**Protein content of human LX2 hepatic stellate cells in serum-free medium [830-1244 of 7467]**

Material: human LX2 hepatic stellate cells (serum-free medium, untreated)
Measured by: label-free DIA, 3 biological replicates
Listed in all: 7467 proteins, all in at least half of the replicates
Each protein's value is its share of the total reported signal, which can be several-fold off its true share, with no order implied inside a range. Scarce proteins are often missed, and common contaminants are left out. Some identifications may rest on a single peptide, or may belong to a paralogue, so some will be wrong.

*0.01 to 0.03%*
ABCE1
ABCF1
ABHD12
ACAD9
ACOT1
ADAR
ADD1
AGFG1
AIFM1
AKR7A2
ALCAM
ALDH18A1
ALDOC
ALG1
ANLN
ANXA4
AP1G1
AP3B1
APOL2
ARF6
ARHGAP10
ARHGAP18
ARHGEF2
ARL2
ARPP19
ASAH1
ATAD3A
ATP1B3
ATP2B4
ATP5MK
ATP6V1A
ATP6V1E1
ATXN2
AURKAIP1
AXL
BCAM
BTF3
C11orf68
C1QBP
CACNA2D1
CAD
CAMK2D
CAP2
CARS1
CASP3
CAVIN3
CBR3
CCDC124
CD9
CDH2
CDK4
CFL2
CHCHD3
CHD3
CIRBP
CLIC4
CLPTM1
CMC1
CNPY4
COPA
COPS3
COPS7B
CRK
CSNK2A2
CSPG4
CSTF2
CTBP1
CTNNB1
CTSA
CTSZ
CYB5A
CYB5B
CYCS
CYP51A1
CZIB
DAB2
DCTN2
DDAH2
DDRGK1
DDX17
DDX39B
DDX6
DEK
DHCR24
DHFR
DHRS7
DHX9
DIS3
DLG1
DNAJA2
DNAJC3
DUT
DYNC1LI2
DYNLRB2
ECE1
ECHS1
ECI2
ECM1
EEA1
EGFR
EHD4
EIF2S2
EIF3A
EIF3B
EIF3D
EIF4E
EIF4G2
ELAVL1
ELOC
EMC7
ENO3
EPHA2
EPHA7
EPN1
ERBIN
ERLIN1
ERLIN2
ETF1
ETFA
EXOC7
FADS2
FAM210A
FAM50A
FAM98B
FARSB
FHL2
FLII
FLOT1
FN1
FSTL1
FUNDC2
GALK1
GALNT16
GAPVD1
GART
GATD3B
GBE1
GMFB
GMPPB
GNG12
GOLM2
GOLPH3
GPC1
GPKOW
GPX1
GPX8
GRN
GSK3B
GSPT1
GSR
GSTK1
HAGH
HDAC2
HECTD3
HERC6
HGS
HLA-C
HNRNPA0
HNRNPAB
HNRNPL
HNRNPUL2
HSDL2
HSPA13
IARS2
IDH3B
IFT140
IGF2BP2
IGFBP5
INF2
ITGA2
ITPA
IVD
KDSR
KPNA3
KPNA6
LAMP2
LARS1
LCLAT1
LGALS3
LIN7C
LMCD1
LPCAT1
LRRC47
LRRFIP1
LSM14A
LSM6
MACROD1
MAP2K2
MAPRE2
MATR3
MCMBP
MCTS1
MELTF
MEPCE
MFGE8
MGST2
MLEC
MOB1B
MRPL21
MRPL54
MSH2
MSRB3
MTCH2
MYBBP1A
MYG1
MYH10
NAA50
NAGK
NAPG
NCK1
NDUFA9
NDUFB10
NDUFB4
NDUFS1
NFS1
NIPSNAP2
NIT2
NME1
NNMT
NOTCH2
NPC1
NPLOC4
NRP1
NSDHL
NT5E
NUDCD2
NUP214
NUP88
NUP98
OCIAD1
OGFR
OPA1
OSBP
OTUB1
PACSIN2
PAFAH1B1
PAFAH1B3
PAPSS2
PARP1
PATL1
PAWR
PC
PCYT2
PDAP1
PDCD10
PDXK
PEPD
PGM1
PGM2
PHPT1
PI4K2A
PICALM
PIGT
PIN4
PIP4K2A
PITPNB
PLCB3
PLOD3
PLXNB2
PM20D2
PMPCA
PMPCB
PNP
POFUT1
PPIF
PPM1A
PPM1G
PPP1R12A
PPP1R18
PPP2R2A
PPP5C
PREB
PRKACA
PRPF8
PRRC2C
PSAT1
PSMB5
PSMB7
PSMD11
PSMD12
PSMD8
PSMD9
PSME1
PSME2
PTGR1
PTK7
PTPN11
PXN
PYCR1
RAB34
RAB3B
RABGAP1
RABL3
RAI14
RALB
RANBP1
RBM8A
RDH11
RDX
RFC2
RFC3
RFTN1
RHEB
RHOJ
RNPEP
RPL10A
RPL12
RPL28
RPL37
RPLP0
RPLP2
RPS12
RPS15
RPS20
RPS9
RRBP1
RRM2B
RTN3
SACM1L
SAE1
SAR1B
SARS1
SCAMP3
SCFD1
SCO1
SDHB
SEC24C
SEPTIN2
SERBP1
SERPINB6
SERPINE1
SF1
SF3A2
SF3B1
SFPQ
SFXN3
SGPL1
SH3GLB2
SHCBP1
SHMT1
SLAIN2
SLC7A1
SLIRP
SMARCC2
SMC3
SNRNP200
SNRPD3
SNRPF
SNTB2
SNU13
SNX1
SNX2
SORBS3
SOX13
SPAG9
SPCS1
SPCS2
SPTLC1
SRP14
SRRT
STK10
STOML2
STRAP
SUCLA2
SUCLG1
SUPT6H
SURF4
TEX264
TFAM
TFRC
TGOLN2
TIAL1
TIPRL
TJP2
TM9SF2
TMEM165
TMEM230
TMEM245
TMPRSS9
TMSB10
TMX4
TNS1
TOM1L2
TOMM34
TOR1AIP1
TOR1AIP2
TPT1
TRIM38
TRIP13
TRIP6
TSN
TWF1
TXNDC12
TYW1
U2AF1L5
UBAP2L
UBE2A
UBE2E2
UBE2Z
UBR4
UBXN4
UQCRQ
UROD
USO1
UTRN
VAPB
VARS1
VPS26B
WBP11
WDFY1
XPOT
XRN2
YIF1A
YTHDF2
ZFPL1